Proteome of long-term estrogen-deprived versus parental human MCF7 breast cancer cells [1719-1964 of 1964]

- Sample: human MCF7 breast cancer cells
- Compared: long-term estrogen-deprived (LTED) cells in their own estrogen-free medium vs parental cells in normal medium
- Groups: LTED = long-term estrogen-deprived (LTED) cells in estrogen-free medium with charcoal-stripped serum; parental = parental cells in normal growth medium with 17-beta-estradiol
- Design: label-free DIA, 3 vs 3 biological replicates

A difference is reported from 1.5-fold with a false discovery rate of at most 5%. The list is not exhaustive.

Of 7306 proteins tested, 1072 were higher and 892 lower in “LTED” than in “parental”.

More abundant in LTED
gene,protein name,fold change,q
SPECC1,Cytospin-B,1.6×,0.001
JOSD2,Josephin-2,1.6×,0.01
EZR,Ezrin,1.6×,6e-05
AREL1,Apoptosis-resistant E3 ubiquitin protein ligase 1,1.6×,0.02
RAB5B,Ras-related protein Rab-5B,1.6×,0.0006
TMEM41B,Transmembrane protein 41B,1.6×,0.0009
VPS13C,Intermembrane lipid transfer protein VPS13C,1.6×,0.01
ASAH1,Acid ceramidase,1.6×,0.003
GRIPAP1,GRIP1-associated protein 1,1.6×,0.0006
ARHGEF11,Rho guanine nucleotide exchange factor 11,1.6×,0.006
PARP4,Protein mono-ADP-ribosyltransferase PARP4,1.6×,0.0005
PBXIP1,Pre-B-cell leukemia transcription factor-interacting protein 1,1.6×,0.0005
PIP4P1,"Type 1 phosphatidylinositol 4,5-bisphosphate 4-phosphatase",1.6×,0.006
PPP1R18,Phostensin,1.6×,0.003
CD63,CD63 antigen,1.6×,0.006
GLO1,Lactoylglutathione lyase,1.6×,0.0005
UAP1L1,UDP-N-acetylhexosamine pyrophosphorylase-like protein 1,1.6×,0.0003
UNG,Uracil-DNA glycosylase,1.6×,0.001
DDT,D-dopachrome decarboxylase,1.6×,0.003
SCFD1,Sec1 family domain-containing protein 1,1.6×,0.0001
SENP7,Sentrin-specific protease 7,1.6×,0.008
ATG4A,Cysteine protease ATG4A,1.6×,0.001
FIG4,Polyphosphoinositide phosphatase,1.6×,0.006
DVL3,Segment polarity protein dishevelled homolog DVL-3,1.6×,0.03
PRKAB2,5'-AMP-activated protein kinase subunit beta-2,1.6×,0.0007
STAU2,Double-stranded RNA-binding protein Staufen homolog 2,1.6×,0.001
TDP1,Tyrosyl-DNA phosphodiesterase 1,1.6×,0.0006
VPS51,Vacuolar protein sorting-associated protein 51 homolog,1.6×,0.02
CSTB,Cystatin-B,1.6×,0.002
ABRAXAS1,BRCA1-A complex subunit Abraxas 1,1.6×,0.006
UBR7,Putative E3 ubiquitin-protein ligase UBR7,1.6×,0.0002
AACS,Acetoacetyl-CoA synthetase,1.6×,0.0005
CAPNS1,Calpain small subunit 1,1.6×,0.0002
HP1BP3,Heterochromatin protein 1-binding protein 3,1.6×,0.0004
HEBP2,Heme-binding protein 2,1.6×,0.0003
SNX1,Sorting nexin-1,1.6×,9e-05
DOCK5,Dedicator of cytokinesis protein 5,1.6×,0.003
B3GLCT,"Beta-1,3-glucosyltransferase",1.6×,0.002
SRXN1,Sulfiredoxin-1,1.6×,0.0001
DNTTIP1,Deoxynucleotidyltransferase terminal-interacting protein 1,1.6×,9e-05
ASF1A,Histone chaperone ASF1A,1.6×,0.0005
CTNND1,Catenin delta-1,1.6×,0.0003
TANK,TRAF family member-associated NF-kappa-B activator,1.6×,0.01
FASTK,Fas-activated serine/threonine kinase,1.6×,0.05
ORMDL3,ORM1-like protein 3,1.6×,0.002
ECH1,"Delta(3,5)-Delta(2,4)-dienoyl-CoA isomerase, mitochondrial",1.6×,0.002
SEC61A1,Protein transport protein Sec61 subunit alpha isoform 1,1.6×,0.01
COX18,"Cytochrome c oxidase assembly protein COX18, mitochondrial",1.6×,0.01
TFAP2A,Transcription factor AP-2-alpha,1.6×,0.03
ANTXR1,Anthrax toxin receptor 1,1.6×,0.03
ZDHHC6,Palmitoyltransferase ZDHHC6,1.6×,0.01
DESI1,Desumoylating isopeptidase 1,1.6×,0.003
TALDO1,Transaldolase,1.6×,9e-05
GPSM1,G-protein-signaling modulator 1,1.6×,0.009
RNF168,E3 ubiquitin-protein ligase RNF168,1.6×,0.02
SIRT5,"NAD-dependent protein deacylase sirtuin-5, mitochondrial",1.6×,0.0003
SETD1B,Histone-lysine N-methyltransferase SETD1B,1.6×,0.04
CTTNBP2NL,CTTNBP2 N-terminal-like protein,1.6×,0.0003
EMC9,ER membrane protein complex subunit 9,1.6×,0.002
SNX9,Sorting nexin-9,1.6×,0.0001
OARD1,ADP-ribose glycohydrolase OARD1,1.6×,0.0007
NUDT14,Uridine diphosphate glucose pyrophosphatase NUDT14,1.6×,0.003
TBC1D5,TBC1 domain family member 5,1.6×,0.0001
ADGRG6,Adhesion G-protein coupled receptor G6,1.6×,0.01
FAM3A,Protein FAM3A,1.6×,0.0006
EIF4A2,Eukaryotic initiation factor 4A-II,1.6×,0.02
EXOC1,Exocyst complex component 1,1.6×,0.0002
ZC2HC1A,Zinc finger C2HC domain-containing protein 1A,1.6×,0.003
DENND2D,DENN domain-containing protein 2D,1.6×,0.02
KNTC1,Kinetochore-associated protein 1,1.6×,0.0006
PIP4K2B,Phosphatidylinositol 5-phosphate 4-kinase type-2 beta,1.6×,0.0008
ATP1A1,Sodium/potassium-transporting ATPase subunit alpha-1,1.6×,0.0003
SPAG1,Sperm-associated antigen 1,1.6×,0.003
RELL1,RELT-like protein 1,1.6×,0.02
ALDH16A1,Aldehyde dehydrogenase family 16 member A1,1.6×,0.0002
PPP2CB,Serine/threonine-protein phosphatase 2A catalytic subunit beta isoform,1.6×,0.004
NRDC,Nardilysin,1.6×,0.0003
DPP7,Dipeptidyl peptidase 2,1.6×,0.03
NECAP2,Adaptin ear-binding coat-associated protein 2,1.6×,0.001
PALM,Paralemmin-1,1.6×,0.008
CZIB,CXXC motif containing zinc binding protein,1.6×,0.0004
KANK2,KN motif and ankyrin repeat domain-containing protein 2,1.6×,0.02
ABHD17C,Alpha/beta hydrolase domain-containing protein 17C,1.6×,0.04
PPP1R37,Protein phosphatase 1 regulatory subunit 37,1.6×,0.0006
AIDA,"Axin interactor, dorsalization-associated protein",1.6×,0.0006
DSTN,Destrin,1.6×,0.0002
MYO5B,Unconventional myosin-Vb,1.6×,0.02
STK3,Serine/threonine-protein kinase 3,1.6×,0.0003
STK32C,Serine/threonine-protein kinase 32C,1.6×,0.003
RPA2,Replication protein A 32 kDa subunit,1.6×,0.0002
HIPK1,Homeodomain-interacting protein kinase 1,1.6×,0.03
RDH11,Retinol dehydrogenase 11,1.6×,0.0003
ZC3HAV1L,Zinc finger CCCH-type antiviral protein 1-like,1.6×,0.0003
VHL,von Hippel-Lindau disease tumor suppressor,1.6×,0.003
FAM98C,Protein FAM98C,1.6×,0.001
GPD1L,Glycerol-3-phosphate dehydrogenase 1-like protein,1.6×,0.0004
PHF2,Lysine-specific demethylase PHF2,1.6×,0.0009
ABCA3,Phospholipid-transporting ATPase ABCA3,1.6×,0.002
TBC1D1,TBC1 domain family member 1,1.6×,0.004
ITGA3,Integrin alpha-3,1.6×,0.0007
ZKSCAN1,Zinc finger protein with KRAB and SCAN domains 1,1.6×,0.0009
TRIP4,Activating signal cointegrator 1,1.6×,0.0005
RAB3IP,Rab-3A-interacting protein,1.6×,0.002
CCDC88C,Protein Daple,1.6×,0.0003
RAB4A,Ras-related protein Rab-4A,1.6×,0.0004
MYH11,Myosin-11,1.6×,0.01
TRIM11,E3 ubiquitin-protein ligase TRIM11,1.6×,0.01
PCBD2,Pterin-4-alpha-carbinolamine dehydratase 2,1.6×,0.04
ACTR1B,Beta-centractin,1.6×,0.0003
BCAP29,B-cell receptor-associated protein 29,1.6×,0.01
FBXW9,F-box/WD repeat-containing protein 9,1.6×,0.05
SCAMP4,Secretory carrier-associated membrane protein 4,1.6×,0.008
TDRD7,Tudor domain-containing protein 7,1.6×,0.005
SSH1,Protein phosphatase Slingshot homolog 1,1.6×,0.05
PPIL3,Peptidyl-prolyl cis-trans isomerase-like 3,1.6×,9e-05
EBAG9,Receptor-binding cancer antigen expressed on SiSo cells,1.6×,0.02
REEP5,Receptor expression-enhancing protein 5,1.6×,0.01
TGFBR1,TGF-beta receptor type-1,1.6×,0.04
TRPT1,tRNA 2'-phosphotransferase 1,1.6×,0.002
ARRB1,Beta-arrestin-1,1.6×,0.002
H1-10,Histone H1.10,1.6×,0.02
GSR,"Glutathione reductase, mitochondrial",1.6×,0.0001
NQO1,NAD(P)H dehydrogenase [quinone] 1,1.6×,0.0002
CBS,Cystathionine beta-synthase,1.5×,0.0002
FNBP1,Formin-binding protein 1,1.5×,0.004
H6PD,GDH/6PGL endoplasmic bifunctional protein,1.5×,0.008
SMG9,Nonsense-mediated mRNA decay factor SMG9,1.5×,0.008
TRIM36,E3 ubiquitin-protein ligase TRIM36,1.5×,0.005
CHML,Rab proteins geranylgeranyltransferase component A 2,1.5×,0.004
LIMK2,LIM domain kinase 2,1.5×,0.02
CHMP4A,Charged multivesicular body protein 4a,1.5×,0.0003
WDR48,WD repeat-containing protein 48,1.5×,0.0006
WFS1,Wolframin,1.5×,0.002
PI4K2A,Phosphatidylinositol 4-kinase type 2-alpha,1.5×,0.0003
TOB2,Protein Tob2,1.5×,0.02
BRAF,Serine/threonine-protein kinase B-raf,1.5×,0.003
FANCI,Fanconi anemia group I protein,1.5×,0.002
NAGK,N-acetyl-D-glucosamine kinase,1.5×,9e-05
PWWP2B,PWWP domain-containing protein 2B,1.5×,0.003
CTNNB1,Catenin beta-1,1.5×,0.0006
CDS2,Phosphatidate cytidylyltransferase 2,1.5×,0.02
GNA12,Guanine nucleotide-binding protein subunit alpha-12,1.5×,0.02
TSG101,Tumor susceptibility gene 101 protein,1.5×,0.0001
ZFYVE9,Zinc finger FYVE domain-containing protein 9,1.5×,0.004
RAB6A,Ras-related protein Rab-6A,1.5×,0.02
MIS18BP1,Mis18-binding protein 1,1.5×,0.007
MICALL2,MICAL-like protein 2,1.5×,0.003
USP24,Ubiquitin carboxyl-terminal hydrolase 24,1.5×,0.0001
RABEP2,Rab GTPase-binding effector protein 2,1.5×,0.0006
DOCK9,Dedicator of cytokinesis protein 9,1.5×,0.005
PACSIN3,Protein kinase C and casein kinase substrate in neurons protein 3,1.5×,0.007
QDPR,Dihydropteridine reductase,1.5×,0.0002
USP11,Ubiquitin carboxyl-terminal hydrolase 11,1.5×,0.003
ATP2C2,Calcium-transporting ATPase type 2C member 2,1.5×,0.02
CBR3,Carbonyl reductase [NADPH] 3,1.5×,0.0001
ATM,Serine-protein kinase ATM,1.5×,0.03
MCEE,"Methylmalonyl-CoA epimerase, mitochondrial",1.5×,0.05
EEFSEC,Selenocysteine-specific elongation factor,1.5×,0.0003
COPG1,Coatomer subunit gamma-1,1.5×,0.0006
MAP2K1,Dual specificity mitogen-activated protein kinase kinase 1,1.5×,0.0004
UNC13B,Protein unc-13 homolog B,1.5×,0.02
TBC1D25,TBC1 domain family member 25,1.5×,0.04
HRAS,GTPase HRas,1.5×,0.006
NADK2,"NAD kinase 2, mitochondrial",1.5×,0.005
ANXA11,Annexin A11,1.5×,0.0001
AK1,Adenylate kinase isoenzyme 1,1.5×,0.0001
PPP1R2,Protein phosphatase inhibitor 2,1.5×,0.005
TSPAN14,Tetraspanin-14,1.5×,0.0004
C2orf76,UPF0538 protein C2orf76,1.5×,0.002
STRN3,Striatin-3,1.5×,0.0001
LBR,Delta(14)-sterol reductase LBR,1.5×,0.0006
ABCB10,"ATP-binding cassette sub-family B member 10, mitochondrial",1.5×,0.002
TPRG1L,Tumor protein p63-regulated gene 1-like protein,1.5×,0.005
RMI2,RecQ-mediated genome instability protein 2,1.5×,0.04
TSPAN15,Tetraspanin-15,1.5×,0.006
OTUD6B,Deubiquitinase OTUD6B,1.5×,0.0003
AGPAT2,1-acyl-sn-glycerol-3-phosphate acyltransferase beta,1.5×,0.01
NR2C2,Nuclear receptor subfamily 2 group C member 2,1.5×,0.002
IQGAP1,Ras GTPase-activating-like protein IQGAP1,1.5×,0.0002
DBN1,Drebrin,1.5×,0.007
ACAD8,"Isobutyryl-CoA dehydrogenase, mitochondrial",1.5×,0.009
GTF2A2,Transcription initiation factor IIA subunit 2,1.5×,0.02
MAN1A2,"Mannosyl-oligosaccharide 1,2-alpha-mannosidase IB",1.5×,0.0007
NCEH1,Neutral cholesterol ester hydrolase 1,1.5×,0.0003
WDR7,WD repeat-containing protein 7,1.5×,0.003
IRX5,Iroquois-class homeodomain protein IRX-5,1.5×,0.008
RALBP1,RalA-binding protein 1,1.5×,0.001
MMAA,"Methylmalonic aciduria type A protein, mitochondrial",1.5×,0.01
RNF113A,E3 ubiquitin-protein ligase RNF113A,1.5×,0.0008
AFAP1,Actin filament-associated protein 1,1.5×,0.002
GDPGP1,GDP-D-glucose phosphorylase 1,1.5×,0.007
ZER1,Protein zer-1 homolog,1.5×,0.002
DYNLL2,"Dynein light chain 2, cytoplasmic",1.5×,0.009
DTD2,D-aminoacyl-tRNA deacylase 2,1.5×,0.005
RRM2B,Ribonucleoside-diphosphate reductase subunit M2 B,1.5×,0.005
UBL4A,Ubiquitin-like protein 4A,1.5×,0.001
HACD3,Very-long-chain (3R)-3-hydroxyacyl-CoA dehydratase 3,1.5×,0.0009
TBC1D30,TBC1 domain family member 30,1.5×,0.02
EXOC6B,Exocyst complex component 6B,1.5×,0.002
PPM1A,Protein phosphatase 1A,1.5×,0.0002
NANP,N-acylneuraminate-9-phosphatase,1.5×,0.002
WBP2,WW domain-binding protein 2,1.5×,9e-05
CDK5RAP3,CDK5 regulatory subunit-associated protein 3,1.5×,0.0009
CCDC93,Coiled-coil domain-containing protein 93,1.5×,0.001
THOC2,THO complex subunit 2,1.5×,9e-05
PYGB,"Glycogen phosphorylase, brain form",1.5×,0.0002
SEC61G,Protein transport protein Sec61 subunit gamma,1.5×,0.002
IKBKG,NF-kappa-B essential modulator,1.5×,0.0005
C11orf54,Ester hydrolase C11orf54,1.5×,0.003
NCKIPSD,NCK-interacting protein with SH3 domain,1.5×,0.003
FBXW11,F-box/WD repeat-containing protein 11,1.5×,0.004
SIRT3,"NAD-dependent protein deacetylase sirtuin-3, mitochondrial",1.5×,0.002
HINT3,Adenosine 5'-monophosphoramidase HINT3,1.5×,0.004
DMAC1,Distal membrane-arm assembly complex protein 1,1.5×,0.01
TMPPE,Transmembrane protein with metallophosphoesterase domain,1.5×,0.02
SBF1,Myotubularin-related protein 5,1.5×,0.002
SLC35A3,UDP-N-acetylglucosamine transporter,1.5×,0.02
PDCL,Phosducin-like protein,1.5×,0.003
DYNLRB1,Dynein light chain roadblock-type 1,1.5×,0.0005
PLCH1,"1-phosphatidylinositol 4,5-bisphosphate phosphodiesterase eta-1",1.5×,0.02
DCAF4,DDB1- and CUL4-associated factor 4,1.5×,0.04
CCDC186,Coiled-coil domain-containing protein 186,1.5×,0.007
ZMYND11,Zinc finger MYND domain-containing protein 11,1.5×,0.002
KIF13A,Kinesin-like protein KIF13A,1.5×,0.01
NDUFA11,NADH dehydrogenase [ubiquinone] 1 alpha subcomplex subunit 11,1.5×,0.01
DYNC1H1,Cytoplasmic dynein 1 heavy chain 1,1.5×,0.0002
ADAM10,Disintegrin and metalloproteinase domain-containing protein 10,1.5×,0.0003
DENND6A,Protein DENND6A,1.5×,0.01
TMEM30A,Cell cycle control protein 50A,1.5×,0.003
DST,Dystonin,1.5×,0.002
RAF1,RAF proto-oncogene serine/threonine-protein kinase,1.5×,0.008
BIRC2,Baculoviral IAP repeat-containing protein 2,1.5×,0.003
LRSAM1,E3 ubiquitin-protein ligase LRSAM1,1.5×,0.002
ZFAND3,AN1-type zinc finger protein 3,1.5×,0.03
GBE1,"1,4-alpha-glucan-branching enzyme",1.5×,0.001
THEM6,Protein THEM6,1.5×,0.0005
PGRMC2,Membrane-associated progesterone receptor component 2,1.5×,0.0002
FPGT,Fucose-1-phosphate guanylyltransferase,1.5×,0.008
LAMTOR4,Ragulator complex protein LAMTOR4,1.5×,0.006
STX5,Syntaxin-5,1.5×,0.0006
C8orf82,UPF0598 protein C8orf82,1.5×,0.0009

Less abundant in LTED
gene,protein name,fold change,q
WDR55,WD repeat-containing protein 55,1.5×,0.005
SSBP1,"Single-stranded DNA-binding protein, mitochondrial",1.5×,0.0003
CAST,Calpastatin,1.5×,0.001
GLS,"Glutaminase kidney isoform, mitochondrial",1.5×,0.0002
MRPL28,Large ribosomal subunit protein bL28m,1.5×,0.0004